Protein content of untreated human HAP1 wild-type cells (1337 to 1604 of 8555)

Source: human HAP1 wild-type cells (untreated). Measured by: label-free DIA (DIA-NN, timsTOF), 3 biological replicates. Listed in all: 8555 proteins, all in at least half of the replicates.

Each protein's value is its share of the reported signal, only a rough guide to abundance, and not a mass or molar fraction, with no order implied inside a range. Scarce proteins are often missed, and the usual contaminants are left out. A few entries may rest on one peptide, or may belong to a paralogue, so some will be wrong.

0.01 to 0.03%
{"Gene": "AAGAB", "Description": "Alpha- and gamma-adaptin-binding protein p34"}
{"Gene": "ACOT9", "Description": "Acyl-coenzyme A thioesterase 9, mitochondrial"}
{"Gene": "ADK", "Description": "Adenosine kinase"}
{"Gene": "AK3", "Description": "GTP:AMP phosphotransferase AK3, mitochondrial"}
{"Gene": "AKAP12", "Description": "A-kinase anchor protein 12"}
{"Gene": "AKAP17A", "Description": "A-kinase anchor protein 17A"}
{"Gene": "AKR1A1", "Description": "Aldo-keto reductase family 1 member A1"}
{"Gene": "ANKRD17", "Description": "Ankyrin repeat domain-containing protein 17"}
{"Gene": "AP2A2", "Description": "AP-2 complex subunit alpha-2"}
{"Gene": "APMAP", "Description": "Adipocyte plasma membrane-associated protein"}
{"Gene": "ARL2", "Description": "ADP-ribosylation factor-like protein 2"}
{"Gene": "ARL3", "Description": "ADP-ribosylation factor-like protein 3"}
{"Gene": "ARL8B", "Description": "ADP-ribosylation factor-like protein 8B"}
{"Gene": "ARMC1", "Description": "Armadillo repeat-containing protein 1"}
{"Gene": "ASRGL1", "Description": "Isoaspartyl peptidase/L-asparaginase"}
{"Gene": "ATAD3A", "Description": "ATPase family AAA domain-containing protein 3A"}
{"Gene": "ATP6AP1", "Description": "V-type proton ATPase subunit S1"}
{"Gene": "ATP6V0C", "Description": "V-type proton ATPase 16 kDa proteolipid subunit c"}
{"Gene": "ATP6V1E1", "Description": "V-type proton ATPase subunit E 1"}
{"Gene": "ATP6V1G1", "Description": "V-type proton ATPase subunit G 1"}
{"Gene": "BAG2", "Description": "BAG family molecular chaperone regulator 2"}
{"Gene": "BAZ1B", "Description": "Tyrosine-protein kinase BAZ1B"}
{"Gene": "BMS1", "Description": "Ribosome biogenesis protein BMS1 homolog"}
{"Gene": "BRD4", "Description": "Bromodomain-containing protein 4"}
{"Gene": "BST2", "Description": "Bone marrow stromal antigen 2"}
{"Gene": "BTF3L4", "Description": "Transcription factor BTF3 homolog 4"}
{"Gene": "C11orf54", "Description": "Ester hydrolase C11orf54"}
{"Gene": "CAB39L", "Description": "Calcium-binding protein 39-like"}
{"Gene": "CAPZA2", "Description": "F-actin-capping protein subunit alpha-2"}
{"Gene": "CARM1", "Description": "Histone-arginine methyltransferase CARM1"}
{"Gene": "CBX5", "Description": "Chromobox protein homolog 5"}
{"Gene": "CCDC6", "Description": "Coiled-coil domain-containing protein 6"}
{"Gene": "CD2BP2", "Description": "CD2 antigen cytoplasmic tail-binding protein 2"}
{"Gene": "CDC123", "Description": "Translation initiation factor eIF2 assembly protein"}
{"Gene": "CDH2", "Description": "Cadherin-2"}
{"Gene": "CENPF", "Description": "Centromere protein F"}
{"Gene": "CEP97", "Description": "Centrosomal protein of 97 kDa"}
{"Gene": "CHAF1A", "Description": "Chromatin assembly factor 1 subunit A"}
{"Gene": "CHLSN", "Description": "Protein cholesin"}
{"Gene": "CHORDC1", "Description": "Cysteine and histidine-rich domain-containing protein 1"}
{"Gene": "CHRAC1", "Description": "Chromatin accessibility complex protein 1"}
{"Gene": "CIAO1", "Description": "Probable cytosolic iron-sulfur protein assembly protein CIAO1"}
{"Gene": "CISD2", "Description": "CDGSH iron-sulfur domain-containing protein 2"}
{"Gene": "CLPTM1", "Description": "Putative lipid scramblase CLPTM1"}
{"Gene": "CMBL", "Description": "Carboxymethylenebutenolidase homolog"}
{"Gene": "CNOT2", "Description": "CCR4-NOT transcription complex subunit 2"}
{"Gene": "CNP", "Description": "2',3'-cyclic-nucleotide 3'-phosphodiesterase"}
{"Gene": "COLGALT1", "Description": "Procollagen galactosyltransferase 1"}
{"Gene": "COPS2", "Description": "COP9 signalosome complex subunit 2"}
{"Gene": "COPS6", "Description": "COP9 signalosome complex subunit 6"}
{"Gene": "CORO1B", "Description": "Coronin-1B"}
{"Gene": "CPNE1", "Description": "Copine-1"}
{"Gene": "CPT1A", "Description": "Carnitine O-palmitoyltransferase 1, liver isoform"}
{"Gene": "CPT2", "Description": "Carnitine O-palmitoyltransferase 2, mitochondrial"}
{"Gene": "CSTF2", "Description": "Cleavage stimulation factor subunit 2"}
{"Gene": "CSTF3", "Description": "Cleavage stimulation factor subunit 3"}
{"Gene": "CTNNA1", "Description": "Catenin alpha-1"}
{"Gene": "CUL1", "Description": "Cullin-1"}
{"Gene": "CYFIP1", "Description": "Cytoplasmic FMR1-interacting protein 1"}
{"Gene": "DBNL", "Description": "Drebrin-like protein"}
{"Gene": "DCLK1", "Description": "Serine/threonine-protein kinase DCLK1"}
{"Gene": "DCXR", "Description": "L-xylulose reductase"}
{"Gene": "DDX24", "Description": "ATP-dependent RNA helicase DDX24"}
{"Gene": "DDX50", "Description": "ATP-dependent RNA helicase DDX50"}
{"Gene": "DICER1", "Description": "Endoribonuclease Dicer"}
{"Gene": "DIS3", "Description": "Exosome complex exonuclease RRP44"}
{"Gene": "DNAAF5", "Description": "Dynein axonemal assembly factor 5"}
{"Gene": "DNASE2", "Description": "Deoxyribonuclease-2-alpha"}
{"Gene": "DOCK1", "Description": "Dedicator of cytokinesis protein 1"}
{"Gene": "DSP", "Description": "Desmoplakin"}
{"Gene": "DUSP9", "Description": "Dual specificity protein phosphatase 9"}
{"Gene": "ECH1", "Description": "Delta(3,5)-Delta(2,4)-dienoyl-CoA isomerase, mitochondrial"}
{"Gene": "ECPAS", "Description": "Proteasome adapter and scaffold protein ECM29"}
{"Gene": "EMC1", "Description": "ER membrane protein complex subunit 1"}
{"Gene": "EMC8", "Description": "ER membrane protein complex subunit 8"}
{"Gene": "ENOPH1", "Description": "Enolase-phosphatase E1"}
{"Gene": "EPB41", "Description": "Protein 4.1"}
{"Gene": "EPB41L2", "Description": "Band 4.1-like protein 2"}
{"Gene": "ERP44", "Description": "Endoplasmic reticulum resident protein 44"}
{"Gene": "ESYT1", "Description": "Extended synaptotagmin-1"}
{"Gene": "EXOSC2", "Description": "Exosome complex component RRP4"}
{"Gene": "FAH", "Description": "Fumarylacetoacetase"}
{"Gene": "FANCI", "Description": "Fanconi anemia group I protein"}
{"Gene": "FBXO22", "Description": "F-box only protein 22"}
{"Gene": "FKBP8", "Description": "Peptidyl-prolyl cis-trans isomerase FKBP8"}
{"Gene": "FKBP9", "Description": "Peptidyl-prolyl cis-trans isomerase FKBP9"}
{"Gene": "FLOT1", "Description": "Flotillin-1"}
{"Gene": "FOXK1", "Description": "Forkhead box protein K1"}
{"Gene": "FTH1", "Description": "Ferritin heavy chain"}
{"Gene": "FTO", "Description": "Alpha-ketoglutarate-dependent dioxygenase FTO"}
{"Gene": "GALK1", "Description": "Galactokinase"}
{"Gene": "GGA1", "Description": "ADP-ribosylation factor-binding protein GGA1"}
{"Gene": "GGCT", "Description": "Gamma-glutamylcyclotransferase"}
{"Gene": "GGH", "Description": "Gamma-glutamyl hydrolase"}
{"Gene": "GHITM", "Description": "Growth hormone-inducible transmembrane protein"}
{"Gene": "GLG1", "Description": "Golgi apparatus protein 1"}
{"Gene": "GNAI3", "Description": "Guanine nucleotide-binding protein G(i) subunit alpha-3"}
{"Gene": "GNAS", "Description": "Guanine nucleotide-binding protein G(s) subunit alpha isoforms XLas"}
{"Gene": "GPS1", "Description": "COP9 signalosome complex subunit 1"}
{"Gene": "GRB2", "Description": "Growth factor receptor-bound protein 2"}
{"Gene": "GSS", "Description": "Glutathione synthetase"}
{"Gene": "H2AC4/H2AC25/H2AC6", "Description": "Histone H2A type 1-B/E"}
{"Gene": "HDAC1", "Description": "Histone deacetylase 1"}
{"Gene": "HDGFL2", "Description": "Hepatoma-derived growth factor-related protein 2"}
{"Gene": "HECTD1", "Description": "E3 ubiquitin-protein ligase HECTD1"}
{"Gene": "HMGN4", "Description": "High mobility group nucleosome-binding domain-containing protein 4"}
{"Gene": "HSD17B11", "Description": "Estradiol 17-beta-dehydrogenase 11"}
{"Gene": "HSD17B12", "Description": "Very-long-chain 3-oxoacyl-CoA reductase"}
{"Gene": "HSPA14", "Description": "Heat shock 70 kDa protein 14"}
{"Gene": "INTS11", "Description": "Integrator complex subunit 11"}
{"Gene": "IRGQ", "Description": "Immunity-related GTPase family Q protein"}
{"Gene": "ISOC1", "Description": "Isochorismatase domain-containing protein 1"}
{"Gene": "IST1", "Description": "IST1 homolog"}
{"Gene": "ISYNA1", "Description": "Inositol-3-phosphate synthase 1"}
{"Gene": "ITPA", "Description": "Inosine triphosphate pyrophosphatase"}
{"Gene": "JMJD6", "Description": "Bifunctional arginine demethylase and lysyl-hydroxylase JMJD6"}
{"Gene": "KCTD5", "Description": "BTB/POZ domain-containing protein KCTD5"}
{"Gene": "KIF1A", "Description": "Kinesin-like protein KIF1A"}
{"Gene": "KTN1", "Description": "Kinectin"}
{"Gene": "LARS2", "Description": "Leucine--tRNA ligase, mitochondrial"}
{"Gene": "LAS1L", "Description": "Ribosomal biogenesis protein LAS1L"}
{"Gene": "LASP1", "Description": "LIM and SH3 domain protein 1"}
{"Gene": "LIG1", "Description": "DNA ligase 1"}
{"Gene": "LSM14A", "Description": "Protein LSM14 homolog A"}
{"Gene": "LSS", "Description": "Lanosterol synthase"}
{"Gene": "LYAR", "Description": "Cell growth-regulating nucleolar protein"}
{"Gene": "MAD2L1", "Description": "Mitotic spindle assembly checkpoint protein MAD2A"}
{"Gene": "ME1", "Description": "NADP-dependent malic enzyme"}
{"Gene": "MFAP1", "Description": "Microfibrillar-associated protein 1"}
{"Gene": "MPDU1", "Description": "Mannose-P-dolichol utilization defect 1 protein"}
{"Gene": "MPP1", "Description": "55 kDa erythrocyte membrane protein"}
{"Gene": "MRPL12", "Description": "Large ribosomal subunit protein bL12m"}
{"Gene": "MRPL45", "Description": "Large ribosomal subunit protein mL45"}
{"Gene": "MRPS24", "Description": "Small ribosomal subunit protein uS3m"}
{"Gene": "MRPS28", "Description": "Small ribosomal subunit protein bS1m"}
{"Gene": "NAA25", "Description": "N-alpha-acetyltransferase 25, NatB auxiliary subunit"}
{"Gene": "NAA50", "Description": "N-alpha-acetyltransferase 50"}
{"Gene": "NAE1", "Description": "NEDD8-activating enzyme E1 regulatory subunit"}
{"Gene": "NCLN", "Description": "BOS complex subunit NCLN"}
{"Gene": "NDRG3", "Description": "Protein NDRG3"}
{"Gene": "NDUFS7", "Description": "NADH dehydrogenase [ubiquinone] iron-sulfur protein 7, mitochondrial"}
{"Gene": "NDUFS8", "Description": "NADH dehydrogenase [ubiquinone] iron-sulfur protein 8, mitochondrial"}
{"Gene": "NIPSNAP2", "Description": "Protein NipSnap homolog 2"}
{"Gene": "NLE1", "Description": "Notchless protein homolog 1"}
{"Gene": "NLN", "Description": "Neurolysin, mitochondrial"}
{"Gene": "NOMO1", "Description": "BOS complex subunit NOMO1"}
{"Gene": "NSA2", "Description": "Ribosome biogenesis protein NSA2 homolog"}
{"Gene": "NSFL1C", "Description": "NSFL1 cofactor p47"}
{"Gene": "NT5DC2", "Description": "5'-nucleotidase domain-containing protein 2"}
{"Gene": "NUDT11", "Description": "Diphosphoinositol polyphosphate phosphohydrolase 3-beta"}
{"Gene": "NUP35", "Description": "Nucleoporin NUP35"}
{"Gene": "NUP37", "Description": "Nucleoporin Nup37"}
{"Gene": "NUP85", "Description": "Nuclear pore complex protein Nup85"}
{"Gene": "OGT", "Description": "UDP-N-acetylglucosamine--peptide N-acetylglucosaminyltransferase 110 kDa subunit"}
{"Gene": "PAPSS1", "Description": "Bifunctional 3'-phosphoadenosine 5'-phosphosulfate synthase 1"}
{"Gene": "PCLAF", "Description": "PCNA-associated factor"}
{"Gene": "PDAP1", "Description": "28 kDa heat- and acid-stable phosphoprotein"}
{"Gene": "PDCD10", "Description": "Programmed cell death protein 10"}
{"Gene": "PDLIM5", "Description": "PDZ and LIM domain protein 5"}
{"Gene": "PDS5A", "Description": "Sister chromatid cohesion protein PDS5 homolog A"}
{"Gene": "PDXK", "Description": "Pyridoxal kinase"}
{"Gene": "PFDN4", "Description": "Prefoldin subunit 4"}
{"Gene": "PFDN5", "Description": "Prefoldin subunit 5"}
{"Gene": "PGM1", "Description": "Phosphoglucomutase-1"}
{"Gene": "PGM3", "Description": "Phosphoacetylglucosamine mutase"}
{"Gene": "PGRMC2", "Description": "Membrane-associated progesterone receptor component 2"}
{"Gene": "PICALM", "Description": "Phosphatidylinositol-binding clathrin assembly protein"}
{"Gene": "PIN1", "Description": "Peptidyl-prolyl cis-trans isomerase NIMA-interacting 1"}
{"Gene": "PIR", "Description": "Pirin"}
{"Gene": "PITHD1", "Description": "PITH domain-containing protein 1"}
{"Gene": "PLAA", "Description": "Phospholipase A-2-activating protein"}
{"Gene": "PLP2", "Description": "Proteolipid protein 2"}
{"Gene": "PMVK", "Description": "Phosphomevalonate kinase"}
{"Gene": "POLA1", "Description": "DNA polymerase alpha catalytic subunit"}
{"Gene": "POLD2", "Description": "DNA polymerase delta subunit 2"}
{"Gene": "POLDIP3", "Description": "Polymerase delta-interacting protein 3"}
{"Gene": "POLR2A", "Description": "DNA-directed RNA polymerase II subunit RPB1"}
{"Gene": "POLR2E", "Description": "DNA-directed RNA polymerases I, II, and III subunit RPABC1"}
{"Gene": "POLR2H", "Description": "DNA-directed RNA polymerases I, II, and III subunit RPABC3"}
{"Gene": "PPP3CA", "Description": "Protein phosphatase 3 catalytic subunit alpha"}
{"Gene": "PPP5C", "Description": "Serine/threonine-protein phosphatase 5"}
{"Gene": "PPP6C", "Description": "Serine/threonine-protein phosphatase 6 catalytic subunit"}
{"Gene": "PREP", "Description": "Prolyl endopeptidase"}
{"Gene": "PRKAR2A", "Description": "cAMP-dependent protein kinase type II-alpha regulatory subunit"}
{"Gene": "PRMT3", "Description": "Protein arginine N-methyltransferase 3"}
{"Gene": "PRRC2C", "Description": "Protein PRRC2C"}
{"Gene": "PSAP", "Description": "Prosaposin"}
{"Gene": "PSMG1", "Description": "Proteasome assembly chaperone 1"}
{"Gene": "PWP2", "Description": "Periodic tryptophan protein 2 homolog"}
{"Gene": "RAB10", "Description": "Ras-related protein Rab-10"}
{"Gene": "RAB14", "Description": "Ras-related protein Rab-14"}
{"Gene": "RAB3A", "Description": "Ras-related protein Rab-3A"}
{"Gene": "RAB3GAP2", "Description": "Rab3 GTPase-activating protein non-catalytic subunit"}
{"Gene": "RABEP1", "Description": "Rab GTPase-binding effector protein 1"}
{"Gene": "RACGAP1", "Description": "Rac GTPase-activating protein 1"}
{"Gene": "RAD50", "Description": "DNA repair protein RAD50"}
{"Gene": "RANBP2", "Description": "E3 SUMO-protein ligase RanBP2"}
{"Gene": "RANBP3", "Description": "Ran-binding protein 3"}
{"Gene": "RBM10", "Description": "RNA-binding protein 10"}
{"Gene": "RBM25", "Description": "RNA-binding protein 25"}
{"Gene": "RCN1", "Description": "Reticulocalbin-1"}
{"Gene": "RCN2", "Description": "Reticulocalbin-2"}
{"Gene": "RHEB", "Description": "GTP-binding protein Rheb"}
{"Gene": "RHOT2", "Description": "Mitochondrial Rho GTPase 2"}
{"Gene": "RMDN3", "Description": "Regulator of microtubule dynamics protein 3"}
{"Gene": "RPA2", "Description": "Replication protein A 32 kDa subunit"}
{"Gene": "RPL7L1", "Description": "Ribosomal protein uL30-like"}
{"Gene": "RRAGA", "Description": "Ras-related GTP-binding protein A"}
{"Gene": "RRBP1", "Description": "Ribosome-binding protein 1"}
{"Gene": "RRP15", "Description": "RRP15-like protein"}
{"Gene": "S100A10", "Description": "Protein S100-A10"}
{"Gene": "SCAMP1", "Description": "Secretory carrier-associated membrane protein 1"}
{"Gene": "SCCPDH", "Description": "Saccharopine dehydrogenase-like oxidoreductase"}
{"Gene": "SCRIB", "Description": "Protein scribble homolog"}
{"Gene": "SCRN1", "Description": "Secernin-1"}
{"Gene": "SDAD1", "Description": "Protein SDA1 homolog"}
{"Gene": "SEC61A1", "Description": "Protein transport protein Sec61 subunit alpha isoform 1"}
{"Gene": "SELENOF", "Description": "Selenoprotein F"}
{"Gene": "SEPHS1", "Description": "Selenide, water dikinase 1"}
{"Gene": "SKIC8", "Description": "Superkiller complex protein 8"}
{"Gene": "SLC25A12", "Description": "Electrogenic aspartate/glutamate antiporter SLC25A12, mitochondrial"}
{"Gene": "SLC2A1", "Description": "Solute carrier family 2, facilitated glucose transporter member 1"}
{"Gene": "SLC35B2", "Description": "Adenosine 3'-phospho 5'-phosphosulfate transporter 1"}
{"Gene": "SLC4A1AP", "Description": "Kanadaptin"}
{"Gene": "SNRPB2", "Description": "U2 small nuclear ribonucleoprotein B''"}
{"Gene": "SNW1", "Description": "SNW domain-containing protein 1"}
{"Gene": "SNX3", "Description": "Sorting nexin-3"}
{"Gene": "SON", "Description": "Protein SON"}
{"Gene": "SPAG5", "Description": "Sperm-associated antigen 5"}
{"Gene": "SRP68", "Description": "Signal recognition particle subunit SRP68"}
{"Gene": "SRP72", "Description": "Signal recognition particle subunit SRP72"}
{"Gene": "SRPK1", "Description": "SRSF protein kinase 1"}
{"Gene": "SRRM1", "Description": "Serine/arginine repetitive matrix protein 1"}
{"Gene": "STAT1", "Description": "Signal transducer and activator of transcription 1-alpha/beta"}
{"Gene": "STUB1", "Description": "E3 ubiquitin-protein ligase CHIP"}
{"Gene": "SUGP2", "Description": "SURP and G-patch domain-containing protein 2"}
{"Gene": "SUPT4H1", "Description": "Transcription elongation factor SPT4"}
{"Gene": "SYPL1", "Description": "Synaptophysin-like protein 1"}
{"Gene": "TARS2", "Description": "Threonine--tRNA ligase, mitochondrial"}
{"Gene": "TCOF1", "Description": "Treacle protein"}
{"Gene": "TIMM17B", "Description": "Mitochondrial import inner membrane translocase subunit Tim17-B"}
{"Gene": "TIMM44", "Description": "Mitochondrial import inner membrane translocase subunit TIM44"}
{"Gene": "TOMM70", "Description": "Mitochondrial import receptor subunit TOM70"}
{"Gene": "TPM1", "Description": "Tropomyosin alpha-1 chain"}
{"Gene": "TRIM25", "Description": "E3 ubiquitin/ISG15 ligase TRIM25"}
{"Gene": "TRMT10C", "Description": "tRNA methyltransferase 10 homolog C"}
{"Gene": "TUBB3", "Description": "Tubulin beta-3 chain"}
{"Gene": "TUBG1", "Description": "Tubulin gamma-1 chain"}
{"Gene": "TXNDC9", "Description": "Thioredoxin domain-containing protein 9"}
{"Gene": "TXNRD1", "Description": "Thioredoxin reductase 1, cytoplasmic"}
{"Gene": "UBE2T", "Description": "Ubiquitin-conjugating enzyme E2 T"}
{"Gene": "UBXN7", "Description": "UBX domain-containing protein 7"}
{"Gene": "UCK2", "Description": "Uridine-cytidine kinase 2"}
{"Gene": "UNC119B", "Description": "Protein unc-119 homolog B"}
{"Gene": "UQCR10", "Description": "Cytochrome b-c1 complex subunit 9"}
{"Gene": "UTP18", "Description": "U3 small nucleolar RNA-associated protein 18 homolog"}
{"Gene": "UTP20", "Description": "Small subunit processome component 20 homolog"}
{"Gene": "WDHD1", "Description": "WD repeat and HMG-box DNA-binding protein 1"}
{"Gene": "WDR3", "Description": "WD repeat-containing protein 3"}
{"Gene": "WDR75", "Description": "WD repeat-containing protein 75"}
{"Gene": "XPNPEP3", "Description": "Xaa-Pro aminopeptidase 3"}
{"Gene": "XPO7", "Description": "Exportin-7"}
{"Gene": "XPOT", "Description": "Exportin-T"}
{"Gene": "XRCC1", "Description": "DNA repair protein XRCC1"}
{"Gene": "ZC3H15", "Description": "Zinc finger CCCH domain-containing protein 15"}
{"Gene": "ZC3HAV1", "Description": "Zinc finger CCCH-type antiviral protein 1"}
{"Gene": "ZNF207", "Description": "BUB3-interacting and GLEBS motif-containing protein ZNF207"}
{"Gene": "ZPR1", "Description": "Zinc finger protein ZPR1"}